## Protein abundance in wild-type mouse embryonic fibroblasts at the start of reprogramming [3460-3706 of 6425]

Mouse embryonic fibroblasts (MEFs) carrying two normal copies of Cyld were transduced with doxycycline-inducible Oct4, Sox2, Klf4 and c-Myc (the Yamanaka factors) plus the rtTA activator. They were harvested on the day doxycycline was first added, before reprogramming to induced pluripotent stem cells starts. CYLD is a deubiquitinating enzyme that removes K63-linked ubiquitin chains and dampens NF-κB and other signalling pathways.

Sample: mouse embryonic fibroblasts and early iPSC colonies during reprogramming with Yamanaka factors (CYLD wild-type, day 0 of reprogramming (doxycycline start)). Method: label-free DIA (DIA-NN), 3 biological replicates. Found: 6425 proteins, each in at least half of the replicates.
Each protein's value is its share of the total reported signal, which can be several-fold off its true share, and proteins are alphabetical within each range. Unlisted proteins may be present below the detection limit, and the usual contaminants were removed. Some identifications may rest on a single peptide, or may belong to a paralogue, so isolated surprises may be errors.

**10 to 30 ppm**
* Alanyl-tRNA editing protein Aarsd1 (Aarsd1) [Q3THG9]
* ATP-binding cassette sub-family D member 1 (Abcd1) [P48410]
* sn-1-specific diacylglycerol lipase ABHD11 (Abhd11) [Q8K4F5]
* Adipose-secreted signaling protein (Adissp) [Q9D1K7]
* Mitochondrial inner membrane m-AAA protease component AFG3L1 (Afg3l1) [Q920A7]
* Agrin (Agrn) [A2ASQ1]
* Axin interactor, dorsalization-associated protein (Aida) [Q8C4Q6]
* GTP:AMP phosphotransferase AK3, mitochondrial (Ak3) [Q9WTP7]
* Cytosolic 10-formyltetrahydrofolate dehydrogenase (Aldh1l1) [Q8R0Y6]
* Ankyrin repeat and MYND domain-containing protein 2 (Ankmy2) [Q3TPE9]
* Annexin A11 (Anxa11) [P97384]
* Amyloid beta A4 precursor protein-binding family B member 1-interacting protein (Apbb1ip) [Q8R5A3]
* Aquaporin-1 (Aqp1) [Q02013]
* Cotranscriptional regulator ARB2A (Arb2a) [Q3TNH5]
* Rho guanine nucleotide exchange factor 10 (Arhgef10) [Q8C033]
* AT-rich interactive domain-containing protein 5B (Arid5b) [Q8BM75]
* Armadillo repeat-containing X-linked protein 5 (Armcx5) [Q3UZB0]
* Cysteine protease ATG4B (Atg4b) [Q8BGE6]
* Autophagy protein 5 (Atg5) [Q99J83]
* Probable phospholipid-transporting ATPase IIB (Atp9b) [P98195]
* Serine/threonine-protein kinase ATR (Atr) [Q9JKK8]
* Methylglutaconyl-CoA hydratase, mitochondrial (Auh) [Q9JLZ3]
* Bcl-2-like protein 13 (Bcl2l13) [P59017]
* Breakpoint cluster region protein (Bcr) [Q6PAJ1]
* Transcription factor TFIIIB component B'' homolog (Bdp1) [Q571C7]
* Bone morphogenetic protein 1 (Bmp1) [P98063]
* BUD13 homolog (Bud13) [Q8R149]
* Caspase-8 (Casp8) [O89110]
* Core-binding factor subunit beta (Cbfb) [Q08024]
* Coiled-coil domain-containing protein 14 (Ccdc14) [Q8K2J4]
* Coiled-coil domain-containing protein 50 (Ccdc50) [Q810U5]
* Coiled-coil domain-containing protein 9B (Ccdc9b) [A3KGF9]
* G1/S-specific cyclin-D1 (Ccnd1) [P25322]
* G1/S-specific cyclin-D3 (Ccnd3) [P30282]
* CUGBP Elav-like family member 2 (Celf2) [Q9Z0H4]
* Centrosome-associated protein CEP250 (Cep250) [Q60952]
* MICOS complex subunit Mic25 (Chchd6) [Q91VN4]
* Charged multivesicular body protein 4c (Chmp4c/Chmp4b) [Q9D7F7]
* Protein CIP2A (Cip2a) [Q8BWY9]
* Collagen alpha-1(XVIII) chain (Col18a1) [P39061]
* COMM domain-containing protein 5 (Commd5) [Q8R395]
* COP9 signalosome complex subunit 7a (Cops7a) [Q9CZ04]
* Coronin-1A (Coro1a) [O89053]
* Cytochrome c oxidase subunit 7A2-like, mitochondrial (Cox7a2l) [Q61387]
* Complement component receptor 1-like protein (Cr1l) [Q64735]
* Peroxisomal carnitine O-octanoyltransferase (Crot) [Q9DC50]
* RNA polymerase-associated protein CTR9 homolog (Ctr9) [Q62018]
* Cytoplasmic tRNA 2-thiolation protein 1 (Ctu1) [Q99J10]
* CXXC motif containing zinc binding protein (Czib) [Q8BHG2]
* DDB1- and CUL4-associated factor 1 (Dcaf1) [Q80TR8]
* Probable ATP-dependent RNA helicase DDX20 (Ddx20) [Q9JJY4]
* ATP-dependent DNA helicase DDX31 (Ddx31) [Q6NZQ2]
* ATP-dependent RNA helicase DDX51 (Ddx51) [Q6P9R1]
* ATP-dependent RNA helicase DDX55 (Ddx55) [Q6ZPL9]
* 2,4-dienoyl-CoA reductase [(3E)-enoyl-CoA-producing], mitochondrial (Decr1) [Q9CQ62]
* RNA helicase (Dhx35) [A2ACQ1]
* Dystrophin (Dmd) [P11531]
* 5-hydroxymethyl-dUMP N-hydrolase (Dnph1) [Q80VJ3]
* Dedicator of cytokinesis protein 5 (Dock5) [B2RY04]
* Selenocysteine-specific elongation factor (Eefsec) [Q9JHW4]
* Elongation factor-like GTPase 1 (Efl1) [Q8C0D5]
* Elongator complex protein 4 (Elp4) [Q9ER73]
* ER membrane protein complex subunit 10 (Emc10) [Q3TAS6]
* Echinoderm microtubule-associated protein-like 4 (Eml4) [Q3UMY5]
* Endoglin (Eng) [Q63961]
* Histone acetyltransferase p300 (Ep300/Crebbp) [B2RWS6]
* Endoplasmic reticulum aminopeptidase 1 (Erap1) [Q9EQH2]
* Exocyst complex component 8 (Exoc8) [Q6PGF7]
* Exosome complex exonuclease RRP42 (Exosc7) [Q9D0M0]
* Junctional adhesion molecule A (F11r) [O88792]
* Coagulation factor XIII A chain (F13a1) [Q8BH61]
* Fibulin-1 (Fbln1) [Q08879]
* FYVE, RhoGEF and PH domain-containing protein 5 (Fgd5) [Q80UZ0]
* Fibroblast growth factor receptor 1 (Fgfr1) [P16092]
* Mitochondrial fission 1 protein (Fis1) [Q9CQ92]
* Peptidyl-prolyl cis-trans isomerase FKBP8 (Fkbp8) [O35465]
* Formin-binding protein 4 (Fnbp4) [Q6ZQ03]
* FERM domain-containing protein 4A (Frmd4a) [Q8BIE6]
* Cyclin-G-associated kinase (Gak) [Q99KY4]
* Gem (Nuclear organelle) associated protein 4 (Gemin4) [Q6P6L6]
* Beta-galactosidase (Glb1) [P23780]
* Glycosyltransferase 8 domain-containing protein 1 (Glt8d1) [Q6NSU3]
* Bifunctional UDP-N-acetylglucosamine 2-epimerase/N-acetylmannosamine kinase (Gne) [Q91WG8]
* Glucosamine-6-phosphate deaminase 1 (Gnpda1) [O88958]
* Protein GOLM2 (Golm2) [Q6P2L7]
* Golgi-associated PDZ and coiled-coil motif-containing protein (Gopc) [Q8BH60]
* Alanine aminotransferase 2 (Gpt2) [Q8BGT5]
* General transcription factor IIE subunit 1 (Gtf2e1) [Q9D0D5]
* PTB domain-containing engulfment adapter protein 1 (Gulp1) [Q8K2A1]
* Histone H2A type 2-C (H2ac20) [Q64523]
* HAUS augmin-like complex subunit 5 (Haus5) [Q9D786]
* HEAT repeat-containing protein 5A (Heatr5a) [Q5PRF0]
* Adenosine 5'-monophosphoramidase HINT2 (Hint2) [Q9D0S9]
* Heterogeneous nuclear ribonucleoprotein H3 (Hnrnph3) [D3Z3N4]
* Estradiol 17-beta-dehydrogenase 11 (Hsd17b11) [Q9EQ06]
* 17S U2 SnRNP complex component HTATSF1 (Htatsf1) [Q8BGC0]
* Isoamyl acetate-hydrolyzing esterase 1 homolog (Iah1) [Q9DB29]
* Interleukin-6 receptor subunit beta (Il6st) [Q00560]
* Interferon regulatory factor 2-binding protein 1 (Irf2bp1) [Q8R3Y8]
* Interferon regulatory factor 3 (Irf3) [P70671]
* IST1 homolog (Ist1) [Q9CX00]
* Integrin beta-5 (Itgb5) [O70309]
* Influenza virus NS1A-binding protein homolog (Ivns1abp) [Q920Q8]
* LanC-like protein 2 (Lancl2) [Q9JJK2]
* Galectin-8 (Lgals8) [Q9JL15]
* VIP36-like protein (Lman2l) [P59481]
* Lysyl oxidase homolog 4 (Loxl4) [Q924C6]
* DISP complex protein LRCH3 (Lrch3) [Q8BVU0]
* Leucine-rich repeat-containing protein 15 (Lrrc15) [Q80X72]
* Leucine-rich repeat-containing protein 40 (Lrrc40) [Q9CRC8]
* Large subunit GTPase 1 homolog (Lsg1) [Q3UM18]
* Latent-transforming growth factor beta-binding protein 2 (Ltbp2) [O08999]
* Tyrosine-protein kinase Lyn (Lyn) [P25911]
* Microtubule-associated protein 1 light chain 3 alpha (Map1lc3a/Map1lc3b) [Q91VR7]
* Microtubule-associated serine/threonine-protein kinase 4 (Mast4) [Q811L6]
* Membrane-bound acylglycerophosphatidylinositol O-acyltransferase MBOAT7 (Mboat7) [Q8CHK3]
* Multiple coagulation factor deficiency protein 2 homolog (Mcfd2) [Q8K5B2]
* Germinal-center associated nuclear protein (Mcm3ap) [Q9WUU9]
* Mediator of DNA damage checkpoint protein 1 (Mdc1) [Q5PSV9]
* Methyl-CpG-binding protein 2 (Mecp2) [Q9Z2D6]
* Mediator of RNA polymerase II transcription subunit 1 (Med1) [Q925J9]
* Mediator of RNA polymerase II transcription subunit 12 (Med12) [A2AGH6]
* Protein MEMO1 (Memo1) [Q91VH6]
* N(6)-adenosine-methyltransferase catalytic subunit METTL3 (Mettl3) [Q8C3P7]
* Mex3 RNA-binding family member A (Mex3a) [G3UYU0]
* Multiple inositol polyphosphate phosphatase 1 (Minpp1) [Q9Z2L6]
* CDK-activating kinase assembly factor MAT1 (Mnat1) [P51949]
* Large ribosomal subunit protein uL1m (Mrpl1) [Q99N96]
* Large ribosomal subunit protein mL53 (Mrpl53) [Q9D1H8]
* Small ribosomal subunit protein bS21m (Mrps21) [P58059]
* Small ribosomal subunit protein mS33 (Mrps33) [Q9D2R8]
* Cytochrome c oxidase subunit 2 (Mtco2) [P00405]
* Translation initiation factor IF-3, mitochondrial (Mtif3) [Q9CZD5]
* Serine/threonine-protein kinase mTOR (Mtor) [Q9JLN9]
* Myotrophin (Mtpn) [P62774]
* Metaxin-2 (Mtx2) [O88441]
* Unconventional myosin-VI (Myo6) [Q64331]
* N-alpha-acetyltransferase 10 (Naa10) [Q9QY36]
* N-alpha-acetyltransferase 16, NatA auxiliary subunit (Naa16) [Q9DBB4]
* Arginine-hydroxylase NDUFAF5, mitochondrial (Ndufaf5) [A2APY7]
* NADH dehydrogenase (ubiquinone) complex I, assembly factor 6 (Ndufaf6) [A2AIL4]
* NADH dehydrogenase [ubiquinone] 1 subunit C2 (Ndufc2) [Q9CQ54]
* NADH dehydrogenase [ubiquinone] iron-sulfur protein 6, mitochondrial (Ndufs6) [P52503]
* NF-kappa-B inhibitor beta (Nfkbib) [Q60778]
* Cysteine desulfurase (Nfs1) [Q9Z1J3]
* Neuroguidin (Ngdn) [Q9DB96]
* Nipped-B-like protein (Nipbl) [Q6KCD5]
* NF-kappa-B inhibitor-interacting Ras-like protein 2 (Nkiras2) [Q9CR56]
* 60S ribosomal export protein NMD3 (Nmd3) [Q99L48]
* Nucleolar protein 8 (Nol8) [Q3UHX0]
* 7-methylguanosine phosphate-specific 5'-nucleotidase (Nt5c3b) [Q3UFY7]
* Diphosphoinositol polyphosphate phosphohydrolase 1 (Nudt3) [Q9JI46]
* NTF2-related export protein 1 (Nxt1) [Q9QZV9]
* Oxysterol-binding protein-related protein 9 (Osbpl9) [A2A8Z1]
* Prolyl 4-hydroxylase subunit alpha-3 (P4ha3) [Q6W3F0]
* Pyruvate dehydrogenase protein X component, mitochondrial (Pdhx) [Q8BKZ9]
* PDZ and LIM domain protein 2 (Pdlim2) [Q8R1G6]
* Paternally-expressed gene 3 protein (Peg3) [Q3URU2]
* Peptidyl-prolyl cis-trans isomerase NIMA-interacting 4 (Pin4) [Q9CWW6]
* Plakophilin-2 (Pkp2) [Q9CQ73]
* Pleckstrin (Plek) [Q9JHK5]
* Pleckstrin homology domain-containing family O member 2 (Plekho2) [Q8K124]
* DNA polymerase alpha subunit B (Pola2) [P33611]
* DNA polymerase beta (Polb) [Q8K409]
* DNA-directed RNA polymerase I subunit RPA49 (Polr1e) [Q8K202]
* DNA-directed RNA polymerase III subunit RPC3 (Polr3c) [Q9D483]
* Serine/threonine-protein phosphatase 4 regulatory subunit 3B (Ppp4r3b) [Q922R5]
* Prolyl endopeptidase-like (Prepl) [Q8C167]
* PRKR-interacting protein 1 (Prkrip1) [Q9CWV6]
* Ribose-phosphate pyrophosphokinase 1 (Prps1) [Q9D7G0]
* Proteasome subunit beta type-8 (Psmb8) [P28063]
* 26S proteasome non-ATPase regulatory subunit 14 (Psmd14) [O35593]
* Proteasome assembly chaperone 3 (Psmg3) [Q9CZH3]
* Proline/serine-rich coiled-coil protein 1 (Psrc1) [Q9D0P7]
* Pleiotrophin (Ptn) [P63089]
* Phosphatidylglycerophosphatase and protein-tyrosine phosphatase 1 (Ptpmt1) [Q66GT5]
* Tyrosine-protein phosphatase non-receptor type 2 (Ptpn2) [Q06180]
* tRNA pseudouridine synthase Pus10 (Pus10) [Q9D3U0]
* Protein Njmu-R1 (Q9CYI0)
* Transcriptional regulator QRICH1 (Qrich1) [Q3UA37]
* Sulfhydryl oxidase 2 (Qsox2) [Q3TMX7]
* Ras-related protein Rab-23 (Rab23) [P35288]
* Ras-related protein Rab-9A (Rab9a) [Q9R0M6]
* Rab5 GDP/GTP exchange factor (Rabgef1) [Q9JM13]
* E3 ubiquitin-protein ligase RBBP6 (Rbbp6) [P97868]
* RCC1 and BTB domain-containing protein 1 (Rcbtb1/Rcbtb2) [Q6NXM2]
* DNA-binding protein REPIN1 (Repin1) [Q5U4E2]
* GTP-binding protein Rheb (Rheb) [Q921J2]
* RING finger protein 214 (Rnf214) [Q8BFU3]
* E3 ubiquitin-protein ligase BRE1B (Rnf40) [Q3U319]
* E3 ubiquitin-protein ligase RNF43 (Rnf43) [Q5NCP0]
* Ribosomal RNA-processing protein 7 homolog A (Rrp7a) [Q9D1C9]
* Remodeling and spacing factor 1 (Rsf1) [E9PWW9]
* Store-operated calcium entry-associated regulatory factor (Saraf) [Q8R3Q0]
* SR-related and CTD-associated factor 4 (Scaf4) [Q7TSH6]
* SR-related and CTD-associated factor 8 (Scaf8) [Q6DID3]
* Secretory carrier-associated membrane protein 2 (Scamp2) [Q9ERN0]
* Secernin-1 (Scrn1) [Q9CZC8]
* Histone-lysine N-methyltransferase SETD2 (Setd2) [E9Q5F9]
* Swi5-dependent recombination DNA repair protein 1 homolog (Sfr1) [Q8BP27]
* SH3 domain-binding glutamic acid-rich-like protein 2 (Sh3bgrl2) [Q8BG73]
* Leucine-rich repeat protein SHOC-2 (Shoc2) [O88520]
* Mitochondrial carnitine/acylcarnitine carrier protein (Slc25a20) [Q9Z2Z6]
* Sorbitol dehydrogenase (Sord) [Q64442]
* Sperm-associated antigen 7 (Spag7) [Q7TNE3]
* Spastin (Spast) [Q9QYY8]
* SPRY domain-containing protein 7 (Spryd7) [Q3TFQ1]
* Squalene monooxygenase (Sqle) [P52019]
* Single-stranded DNA-binding protein, mitochondrial (Ssbp1) [Q9CYR0]
* CMP-N-acetylneuraminate-beta-galactosamide-alpha-2,3-sialyltransferase 1 (St3gal1) [P54751]
* Suppressor of tumorigenicity 7 protein (St7) [Q99M96]
* Cohesin subunit SA-1 (Stag1) [Q9D3E6]
* Signal transducer and activator of transcription 5A (Stat5a/Stat5b) [P42230]
* Stonin-1 (Ston1) [Q8CDJ8]
* Sulfite oxidase, mitochondrial (Suox) [Q8R086]
* Tax1-binding protein 1 homolog (Tax1bp1) [Q3UKC1]
* Serine/threonine-protein kinase TBK1 (Tbk1) [Q9WUN2]
* Telomere length regulation protein TEL2 homolog (Telo2) [Q9DC40]
* Transmembrane protein 131 (Tmem131) [O70472]
* Mechanosensitive cation channel TMEM63A (Tmem63a) [Q91YT8]
* Tumor protein D52 (Tpd52) [Q62393]
* Tubulin polymerization-promoting protein family member 3 (Tppp3) [Q9CRB6]
* Transformer-2 protein homolog alpha (Tra2a) [Q6PFR5]
* Trafficking protein particle complex subunit 4 (Trappc4) [Q9ES56]
* Pseudouridylate synthase TRUB2, mitochondrial (Trub2) [Q91WG3]
* Tetratricopeptide repeat protein 39B (Ttc39b) [Q8BYY4]
* Tetratricopeptide repeat protein 4 (Ttc4) [Q8R3H9]
* Gamma-tubulin complex component 3 (Tubgcp3) [P58854]
* Gamma-tubulin complex component 6 (Tubgcp6) [G5E8P0]
* Ubiquilin-2 (Ubqln2) [Q9QZM0]
* E3 ubiquitin-protein ligase UBR1 (Ubr1) [O70481]
* Protein unc-119 homolog B (Unc119b) [Q8C4B4]
* Ubiquinol-cytochrome c reductase complex assembly factor 1 (Uqcc1) [Q9CWU6]
* Cytochrome b-c1 complex subunit 6, mitochondrial (Uqcrh) [P99028]
* Vitamin K epoxide reductase complex subunit 1-like protein 1 (Vkorc1l1) [Q6TEK5]
* Vacuolar ATPase assembly protein VMA22 (Vma22) [Q8VE99]
* Vacuolar protein sorting-associated protein 52 homolog (Vps52) [Q8C754]
* WW domain-containing adapter protein with coiled-coil (Wac) [Q924H7]
* WD repeat-containing protein 11 (Wdr11) [Q8K1X1]
* Wolframin (Wfs1) [P56695]
* Protein Wnt-5a (Wnt5a) [P22725]
* Pre-mRNA-splicing factor SYF1 (Xab2) [Q9DCD2]
* Xaa-Pro aminopeptidase 3 (Xpnpep3) [B7ZMP1]
* Zinc finger and BTB domain-containing protein 7A (Zbtb7a) [O88939]
* Zinc finger protein 62 (Zfp62) [Q8C827]
* E3 SUMO-protein ligase ZNF451 (Znf451) [Q8C0P7]
* Zinc finger protein 462 (Znf462) [B1AWL2]